Human blood plasma lipids 4 h after a GLA-rich borage oil meal versus fasting

In this arm of a crossover nutrition study, healthy adults ate a meal containing borage oil, which is rich in gamma-linolenic acid (an omega-6 18:3 fatty acid), and gave blood before and 4 h after eating. Plasma lipids were measured by reversed-phase LC with positive-mode electrospray mass spectrometry and calibrated against internal standards.

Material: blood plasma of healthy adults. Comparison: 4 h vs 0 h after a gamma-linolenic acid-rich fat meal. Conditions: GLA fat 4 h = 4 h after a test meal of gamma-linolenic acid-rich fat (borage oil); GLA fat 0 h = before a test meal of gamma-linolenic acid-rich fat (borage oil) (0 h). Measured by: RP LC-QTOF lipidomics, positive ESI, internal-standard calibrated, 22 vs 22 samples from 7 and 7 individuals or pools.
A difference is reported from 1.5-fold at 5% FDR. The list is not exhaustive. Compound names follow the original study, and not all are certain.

Of 202 compounds tested, 26 were higher and none lower in “GLA fat 4 h” than in “GLA fat 0 h”.

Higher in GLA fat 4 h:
TG 54:8: 60×; TG 48:5: 36×; TG 54:9: 29×; TG 48:4: 16×; TG 58:4: 15×; TG 60:3: 14×; TG 46:3: 13×; TG 40:0: 11×; TG 58:3: 9×; TG 44:2: 8.8×; TG 58:2: 8.8×; TG 54:7: 8.7×; TG 52:6: 8.7×; TG 46:2: 8.6×; TG 58:5: 6×; TG 48:3: 5.7×; TG 44:1: 5.7×; TG 50:6: 5.3×; TG 46:1: 5.1×; TG 44:0: 4.9×; TG 56:2: 4.7×; TG 56:3: 4.3×; TG 56:9: 4×.
TG 52:5: 4×; TG 54:6: 3.7×; TG 56:4: 3.1×.

Triacylglycerols with many double bonds, led by TG 54:8, 48:5 and 54:9, show the largest increases, fitting the uptake of 18:3-rich dietary fat into circulating chylomicrons. The 22 samples per group are repeat test days from 7 individuals, not 22 independent people.